Sus scrofa Serine/threonine-protein kinase MARK1 (MARK1) [I3LBZ2]

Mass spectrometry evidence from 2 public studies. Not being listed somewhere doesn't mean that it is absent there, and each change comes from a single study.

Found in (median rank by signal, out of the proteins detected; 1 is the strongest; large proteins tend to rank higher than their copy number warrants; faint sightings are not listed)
* caudate nucleus — #2100 of 5100 (1 study)
* pancreatic ductal organoids — #3600 of 8300 (1 study)
* cerebral cortex — #2800 of 4600 (1 study)